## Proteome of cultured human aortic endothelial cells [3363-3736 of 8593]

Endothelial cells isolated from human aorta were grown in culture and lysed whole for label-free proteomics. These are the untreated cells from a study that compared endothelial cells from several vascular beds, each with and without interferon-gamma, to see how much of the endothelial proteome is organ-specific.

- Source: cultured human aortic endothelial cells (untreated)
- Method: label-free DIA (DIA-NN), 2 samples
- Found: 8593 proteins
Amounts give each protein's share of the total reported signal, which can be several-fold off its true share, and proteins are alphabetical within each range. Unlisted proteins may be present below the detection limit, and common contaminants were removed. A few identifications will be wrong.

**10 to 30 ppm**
Alanyl-tRNA editing protein Aarsd1 (AARSD1); Protein AATF (AATF); Phospholipid-transporting ATPase ABCA3 (ABCA3); Broad substrate specificity ATP-binding cassette transporter ABCG2 (ABCG2); Phosphatidylserine lipase ABHD16A (ABHD16A); Arf-GAP with coiled-coil, ANK repeat and PH domain-containing protein 2 (ACAP2); Activin receptor type-1-like (ACVRL1); Aminoacylase-1 (ACY1); Disintegrin and metalloproteinase domain-containing protein 17 (ADAM17); Activity-dependent neuroprotector homeobox protein (ADNP); Arf-GAP domain and FG repeat-containing protein 2 (AGFG2); 1-acyl-sn-glycerol-3-phosphate acyltransferase beta (AGPAT2); 1-acyl-sn-glycerol-3-phosphate acyltransferase epsilon (AGPAT5); Adenosylhomocysteinase 3 (AHCYL2); Adenylate kinase 9 (AK9); A-kinase anchor protein 8 (AKAP8); A-kinase anchor protein 8-like (AKAP8L); A-kinase anchor protein 9 (AKAP9); Chitobiosyldiphosphodolichol beta-mannosyltransferase (ALG1); E3 ubiquitin-protein ligase AMFR (AMFR); Ankyrin repeat domain-containing protein 17 (ANKRD17); Anoctamin-6 (ANO6); AP-1 complex subunit gamma-like 2 (AP1G2); DNA dC->dU-editing enzyme APOBEC-3C (APOBEC3C); RNA helicase aquarius (AQR); Armadillo repeat-containing protein 10 (ARMC10); LisH domain-containing protein ARMC9 (ARMC9); Arf-GAP with SH3 domain, ANK repeat and PH domain-containing protein 2 (ASAP2); Set1/Ash2 histone methyltransferase complex subunit ASH2 (ASH2L).
Autophagy protein 5 (ATG5); Atlastin-2 (ATL2); Plasma membrane calcium-transporting ATPase 1 (ATP2B1); V-type proton ATPase subunit F (ATP6V1F); Lipid droplet-regulating VLDL assembly factor AUP1 (AUP1); Galactosylgalactosylxylosylprotein 3-beta-glucuronosyltransferase 3 (B3GAT3); Bromodomain adjacent to zinc finger domain protein 1A (BAZ1A); Bcl-2-like protein 1 (BCL2L1); BET1 homolog (BET1); Vesicle transport protein SEC20 (BNIP1); BRO1 domain-containing protein BROX (BROX); UPF0690 protein C1orf52 (C1orf52); Calcium-binding and coiled-coil domain-containing protein 2 (CALCOCO2); Calcium homeostasis modulator protein 5 (CALHM5); Caspase-4 (CASP4); Caveolin-2 (CAV2); E3 ubiquitin-protein ligase CBL (CBL); Coiled-coil and C2 domain-containing protein 1A (CC2D1A); Coiled-coil domain-containing protein 86 (CCDC86); Membrane cofactor protein (CD46); Cadherin-11 (CDH11); Cyclin-dependent kinase 5 (CDK5); Cyclin-dependent kinase inhibitor 2A (CDKN2A); CGG triplet repeat-binding protein 1 (CGGBP1); Chromosome alignment-maintaining phosphoprotein 1 (CHAMP1); Chromodomain-helicase-DNA-binding protein 2 (CHD2); Protein Churchill (CHURC1); CLIP-associating protein 1 (CLASP1); CLIP-associating protein 2 (CLASP2).
Chloride channel CLIC-like protein 1 (CLCC1); Lipid scramblase CLPTM1L (CLPTM1L); Protein canopy homolog 3 (CNPY3); Cytochrome c oxidase assembly factor 7 (COA7); Bifunctional coenzyme A synthase (COASY); Conserved oligomeric Golgi complex subunit 1 (COG1); Conserved oligomeric Golgi complex subunit 2 (COG2); COMM domain-containing protein 7 (COMMD7); Carboxypeptidase Q (CPQ); Protein cereblon (CRBN); Protein disulfide isomerase CRELD1 (CRELD1); Cysteine-rich motor neuron 1 protein (CRIM1); Cleavage stimulation factor subunit 1 (CSTF1); Cullin-4A (CUL4A); Copper homeostasis protein cutC homolog (CUTC); DDB1- and CUL4-associated factor 13 (DCAF13); DCN1-like protein 1 (DCUN1D1); DCN1-like protein 5 (DCUN1D5); L-xylulose reductase (DCXR); ATP-dependent RNA helicase DDX19B (DDX19B); ATP-dependent RNA helicase DDX50 (DDX50); Dihydrofolate reductase (DHFR); Deoxyhypusine synthase (DHPS); Disco-interacting protein 2 homolog A (DIP2A); Dedicator of cytokinesis protein 10 (DOCK10); Epidermal growth factor-like protein 7 (EGFL7); EH domain-containing protein 3 (EHD3); Eukaryotic translation initiation factor 1 (EIF1); Eukaryotic translation initiation factor 1A, Y-chromosomal (EIF1AY/EIF1AX).
Eukaryotic translation initiation factor 4E-binding protein 1 (EIF4EBP1); Engulfment and cell motility protein 2 (ELMO2); Elongator complex protein 3 (ELP3); Echinoderm microtubule-associated protein-like 1 (EML1); Endoplasmic reticulum-Golgi intermediate compartment protein 3 (ERGIC3); Exosome complex component RRP42 (EXOSC7); Coagulation factor VIII (F8); F-box only protein 22 (FBXO22); F-box only protein 7 (FBXO7); FK506-binding protein 15 (FKBP15); FAD synthase (FLAD1); Leucine-rich repeat transmembrane protein FLRT2 (FLRT2); FERM domain-containing protein 8 (FRMD8); GDP-fucose protein O-fucosyltransferase 4 (FUT11); Frataxin, mitochondrial (FXN); UAP56-interacting factor (FYTTD1); GA-binding protein alpha chain (GABPA); Guanylate-binding protein 2 (GBP2); Glutamate--cysteine ligase catalytic subunit (GCLC); Glycine cleavage system H protein, mitochondrial (GCSH); Guided entry of tail-anchored proteins factor 1 (GET1); Glucose-induced degradation protein 8 homolog (GID8); Nucleolar GTP-binding protein 2 (GNL2); Golgi membrane protein 1 (GOLM1); Protein GOLM2 (GOLM2); Glycerol-3-phosphate dehydrogenase 1-like protein (GPD1L); Gephyrin (GPHN); Beta-adrenergic receptor kinase 1 (GRK2); Glycogen synthase kinase-3 alpha (GSK3A).
Glutathione S-transferase theta-2 (GSTT2/GSTT2B); Transcription initiation factor IIA subunit 1 (GTF2A1); General transcription factor IIF subunit 2 (GTF2F2); General transcription factor 3C polypeptide 5 (GTF3C5); 2-hydroxyacyl-CoA lyase 1 (HACL1); Histone deacetylase 7 (HDAC7); HEAT repeat-containing protein 3 (HEATR3); Probable E3 ubiquitin-protein ligase HERC1 (HERC1); Huntingtin-interacting protein 1 (HIP1); Hydroxymethylglutaryl-CoA synthase, cytoplasmic (HMGCS1); Heparan sulfate 2-O-sulfotransferase 1 (HS2ST1); (3R)-3-hydroxyacyl-CoA dehydrogenase (HSD17B8); Inactive hydroxysteroid dehydrogenase-like protein 1 (HSDL1); NF-kappa-B essential modulator (IKBKG); Inositol polyphosphate 1-phosphatase (INPP1); Integrator complex subunit 5 (INTS5); Importin-8 (IPO8); Interferon regulatory factor 3 (IRF3); Ubiquitin-like protein ISG15 (ISG15); Protein jagunal homolog 1 (JAGN1); Bifunctional arginine demethylase and lysyl-hydroxylase JMJD6 (JMJD6); KN motif and ankyrin repeat domain-containing protein 3 (KANK3); BTB/POZ domain-containing protein KCTD16 (KCTD16); Kelch-like ECH-associated protein 1 (KEAP1); KH domain-containing, RNA-binding, signal transduction-associated protein 3 (KHDRBS3); Uncharacterized protein KIAA1143 (KIAA1143); Kinesin-like protein KIF3B (KIF3B); Kelch-like protein 4 (KLHL4); Laminin subunit beta-2 (LAMB2).
La-related protein 7 (LARP7); Lysocardiolipin acyltransferase 1 (LCLAT1); Inner nuclear membrane protein Man1 (LEMD3); Galectin-8 (LGALS8); LIM domain kinase 1 (LIMK1); Protein lin-7 homolog A (LIN7A/LIN7C); Lysosomal acid lipase/cholesteryl ester hydrolase (LIPA); Protein LLP homolog (LLPH); Lipopolysaccharide-responsive and beige-like anchor protein (LRBA); U6 snRNA-associated Sm-like protein LSm5 (LSM5); Cell growth-regulating nucleolar protein (LYAR); Alpha-mannosidase 2C1 (MAN2C1); Amine oxidase [flavin-containing] B (MAOB); Dual specificity mitogen-activated protein kinase kinase 4 (MAP2K4); Mitogen-activated protein kinase kinase kinase kinase 5 (MAP4K5); Mitogen-activated protein kinase 8 (MAPK8); Mitogen-activated protein kinase 9 (MAPK9); E3 ubiquitin-protein ligase MARCHF5 (MARCHF5); Matrilin-2 (MATN2); Methyl-CpG-binding domain protein 2 (MBD2); Methylcrotonoyl-CoA carboxylase beta chain, mitochondrial (MCCC2); Calcium uniporter protein, mitochondrial (MCU); MTOR-associated protein MEAK7 (MEAK7); 7SK snRNA methylphosphate capping enzyme (MEPCE); Microfibrillar-associated protein 1 (MFAP1); Microfibrillar-associated protein 2 (MFAP2); Mitochondrial fission factor (MFF); Protein MGARP (MGARP); Mitotic deacetylase-associated SANT domain protein (MIDEAS).
Proliferation marker protein Ki-67 (MKI67); Methylmalonyl-CoA mutase, mitochondrial (MMUT); MOB kinase activator 2 (MOB2); Protein MON2 homolog (MON2); Methylthioribose-1-phosphate isomerase (MRI1); rRNA methyltransferase 3, mitochondrial (MRM3); Large ribosomal subunit protein bL27m (MRPL27); Large ribosomal subunit protein uL3m (MRPL3); Large ribosomal subunit protein mL42 (MRPL42); Large ribosomal subunit protein mL49 (MRPL49); Large ribosomal subunit protein mL51 (MRPL51); Large ribosomal subunit protein mL63 (MRPL57); Small ribosomal subunit protein uS12m (MRPS12); Small ribosomal subunit protein mS26 (MRPS26); Small ribosomal subunit protein mS31 (MRPS31); Small ribosomal subunit protein uS5m (MRPS5); Small ribosomal subunit protein uS9m (MRPS9); RNA-binding protein Musashi homolog 2 (MSI2); Myeloid differentiation primary response protein MyD88 (MYD88); Unconventional myosin-IXb (MYO9B); Myocardial zonula adherens protein (MYZAP); N-alpha-acetyltransferase 20 (NAA20); Probable N-acetyltransferase 14 (NAT14); Neurochondrin (NCDN); NADH dehydrogenase [ubiquinone] 1 alpha subcomplex subunit 3 (NDUFA3); NADH dehydrogenase [ubiquinone] 1 alpha subcomplex assembly factor 3 (NDUFAF3); Adaptin ear-binding coat-associated protein 1 (NECAP1); E3 ubiquitin-protein ligase NEDD4-like (NEDD4L); Negative elongation factor B (NELFB).
Neudesin (NENF); Nuclear transcription factor Y subunit gamma (NFYC); Na(+)/H(+) exchange regulatory cofactor NHE-RF2 (NHERF2); MKI67 FHA domain-interacting nucleolar phosphoprotein (NIFK); Nucleoside diphosphate kinase 3 (NME3); Nucleoside diphosphate kinase homolog 7 (NME7); Nucleolar complex protein 3 homolog (NOC3L); Nucleolar complex protein 4 homolog (NOC4L); Nucleolar protein 11 (NOL11); Polynucleotide 5'-hydroxyl-kinase NOL9 (NOL9); Nucleolar and coiled-body phosphoprotein 1 (NOLC1); Nucleolar protein 14 (NOP14); Ribosome biogenesis protein NOP53 (NOP53); COUP transcription factor 2 (NR2F2); Cancer-related nucleoside-triphosphatase (NTPCR); Uridine diphosphate glucose pyrophosphatase NUDT14 (NUDT14); Acyl-coenzyme A diphosphatase NUDT19 (NUDT19); Nucleoporin Nup37 (NUP37); NTF2-related export protein 2 (NXT2/NXT1); 2'-5'-oligoadenylate synthase 3 (OAS3); Optic atrophy 3 protein (OPA3); Optineurin (OPTN); P2X purinoceptor 4 (P2RX4); Proteasomal ATPase-associated factor 1 (PAAF1); Phosphofurin acidic cluster sorting protein 1 (PACS1); Protein PALS2 (PALS2); Lymphokine-activated killer T-cell-originated protein kinase (PBK); Ethanolamine-phosphate cytidylyltransferase (PCYT2); Phosducin-like protein 3 (PDCL3).
Platelet-derived growth factor subunit B (PDGFB); [Pyruvate dehydrogenase [acetyl-transferring]]-phosphatase 1, mitochondrial (PDP1); Platelet endothelial aggregation receptor 1 (PEAR1); Plasmanylethanolamine desaturase 1 (PEDS1); Protein pelota homolog (PELO); PHD finger protein 6 (PHF6); Phosphatidylinositol 4-kinase type 2-alpha (PI4K2A); Pleckstrin homology domain-containing family F member 2 (PLEKHF2); Bifunctional polynucleotide phosphatase/kinase (PNKP); RNA-binding protein PNO1 (PNO1); Patatin-like phospholipase domain-containing protein 6 (PNPLA6); Suppressor of SWI4 1 homolog (PPAN); Amidophosphoribosyltransferase (PPAT); Peptidyl-prolyl cis-trans isomerase G (PPIG); Peptidyl-prolyl cis-trans isomerase-like 3 (PPIL3); Protein phosphatase 1A (PPM1A); Protein phosphatase 1 regulatory subunit 12C (PPP1R12C); Protein phosphatase inhibitor 2 (PPP1R2); Serine/threonine-protein phosphatase 2B catalytic subunit gamma isoform (PPP3CC); Serine/threonine-protein phosphatase 4 regulatory subunit 2 (PPP4R2); Serine/threonine-protein phosphatase 6 regulatory subunit 2 (PPP6R2); 5'-AMP-activated protein kinase catalytic subunit alpha-2 (PRKAA2/PRKAA1); Ribose-phosphate pyrophosphokinase 1 (PRPS1); Phosphoribosyl pyrophosphate synthase-associated protein 1 (PRPSAP1); Phosphoribosyl pyrophosphate synthase-associated protein 2 (PRPSAP2); Inactive tyrosine-protein kinase 7 (PTK7); Receptor-type tyrosine-protein phosphatase F (PTPRF); Peroxisomal membrane protein 2 (PXMP2); Pyrroline-5-carboxylate reductase 3 (PYCR3).
Transcriptional regulator QRICH1 (QRICH1); Queuine tRNA-ribosyltransferase accessory subunit 2 (QTRT2); Rab11 family-interacting protein 5 (RAB11FIP5); Ras-related protein Rab-3A (RAB3A); Ras-related protein Rab-9A (RAB9A); Retinoblastoma-associated protein (RB1); RNA-binding protein 26 (RBM26); RNA-binding protein 28 (RBM28); RNA-binding protein 5 (RBM5); Replication factor C subunit 4 (RFC4); Ral guanine nucleotide dissociation stimulator-like 2 (RGL2); Rho-related GTP-binding protein RhoJ (RHOJ); E3 ubiquitin-protein ligase RING1 (RING1); mRNA-capping enzyme (RNGTT); RNA polymerase II-associated protein 3 (RPAP3); Ribosomal protein uL24-like (RPL26L1); Regulation of nuclear pre-mRNA domain-containing protein 1A (RPRD1A); Ras-related GTP-binding protein A (RRAGA); Ribosomal RNA processing protein 1 homolog B (RRP1B); Retrotransposon Gag-like protein 8C (RTL8C/RTL8A); RWD domain-containing protein 4 (RWDD4); Serine--tRNA ligase, mitochondrial (SARS2); SAM and SH3 domain-containing protein 1 (SASH1); Scavenger receptor class F member 1 (SCARF1); Nucleoporin SEH1 (SEH1L); Selenoprotein K (SELENOK); Shiftless antiviral inhibitor of ribosomal frameshifting protein (SHFL); SID1 transmembrane family member 2 (SIDT2); Signal-induced proliferation-associated 1-like protein 3 (SIPA1L3).
SLAIN motif-containing protein 2 (SLAIN2); Natural resistance-associated macrophage protein 2 (SLC11A2); Proton-coupled zinc antiporter SLC30A1 (SLC30A1); SLC35A4 upstream open reading frame protein (SLC35A4); Equilibrative nucleobase transporter 1 (SLC43A3); Kanadaptin (SLC4A1AP); Solute carrier family 52, riboflavin transporter, member 2 (SLC52A2); High affinity cationic amino acid transporter 1 (SLC7A1); SAFB-like transcription modulator (SLTM); SWI/SNF complex subunit SMARCC1 (SMARCC1); Nonsense-mediated mRNA decay factor SMG9 (SMG9); Small integral membrane protein 20 (SMIM20); Sphingomyelin phosphodiesterase 4 (SMPD4); Histone-lysine N-methyltransferase SMYD3 (SMYD3); Sperm-associated antigen 7 (SPAG7); Maspardin (SPG21); SRSF protein kinase 2 (SRPK2); Double-stranded RNA-binding protein Staufen homolog 2 (STAU2); Serine/threonine-protein kinase 10 (STK10); STE20-related kinase adapter protein alpha (STRADA); Striatin-3 (STRN3); Syntaxin-6 (STX6); Transcription elongation factor SPT6 (SUPT6H); Surfeit locus protein 6 (SURF6); Transcription initiation factor TFIID subunit 2 (TAF2); Tubulin-specific chaperone C (TBCC); Tubulin-specific chaperone cofactor E-like protein (TBCEL); F-box-like/WD repeat-containing protein TBL1XR1 (TBL1XR1); FAST kinase domain-containing protein 4 (TBRG4).
Transcription factor 4 (TCF4); Telomere length regulation protein TEL2 homolog (TELO2); Transcription factor E3 (TFE3); TGF-beta receptor type-2 (TGFBR2); THO complex subunit 6 (THOC6); TLE family member 5 (TLE5); Transmembrane protein 106B (TMEM106B); Transmembrane protein 65 (TMEM65); Thioredoxin-related transmembrane protein 2 (TMX2); Tumor necrosis factor ligand superfamily member 4 (TNFSF4); Tensin-3 (TNS3); DNA topoisomerase 2-alpha (TOP2A); Torsin-1A-interacting protein 2 (TOR1AIP2); Tumor protein p63-regulated gene 1-like protein (TPRG1L); Tumor necrosis factor receptor type 1-associated DEATH domain protein (TRADD); Trafficking protein particle complex subunit 4 (TRAPPC4); TP53-regulated inhibitor of apoptosis 1 (TRIAP1); E3 ubiquitin-protein ligase TRIM21 (TRIM21); E3 ubiquitin-protein ligase TRIM33 (TRIM33); Tuberin (TSC2); TSC22 domain family protein 3 (TSC22D3); Tetraspanin-14 (TSPAN14); Tetraspanin-9 (TSPAN9); Thiosulfate:glutathione sulfurtransferase (TSTD1); Tetratricopeptide repeat protein 28 (TTC28); Gamma-tubulin complex component 2 (TUBGCP2); Gamma-tubulin complex component 6 (TUBGCP6); Ubiquitin-conjugating enzyme E2 Q1 (UBE2Q1); Ubiquitin-protein ligase E3A (UBE3A).
Ubiquitin conjugation factor E4 B (UBE4B); Ubiquilin-4 (UBQLN4); Protein unc-119 homolog A (UNC119); Nucleolar pre-ribosomal-associated protein 1 (URB1); Ubiquitin carboxyl-terminal hydrolase 24 (USP24); Ubiquitin carboxyl-terminal hydrolase 48 (USP48); U3 small nucleolar RNA-associated protein 4 homolog (UTP4); Vesicle-associated membrane protein 8 (VAMP8); Vacuolar protein sorting-associated protein 16 homolog (VPS16); Vacuolar protein-sorting-associated protein 36 (VPS36); Vacuolar protein sorting-associated protein 45 (VPS45); Vacuolar protein sorting-associated protein 53 homolog (VPS53); WD repeat-containing protein 48 (WDR48); WD repeat-containing protein 70 (WDR70); DNA repair protein XRCC4 (XRCC4); YEATS domain-containing protein 2 (YEATS2); Protein YIF1A (YIF1A); Protein YIPF3 (YIPF3); YTH domain-containing protein 1 (YTHDC1); YTH domain-containing family protein 1 (YTHDF1); Zinc finger C3HC-type protein 1 (ZC3HC1); Zinc finger CCHC domain-containing protein 8 (ZCCHC8); Zinc finger FYVE domain-containing protein 1 (ZFYVE1); Zinc finger MIZ domain-containing protein 2 (ZMIZ2/ZMIZ1); Zinc finger protein 512 (ZNF512); Zinc finger protein 579 (ZNF579).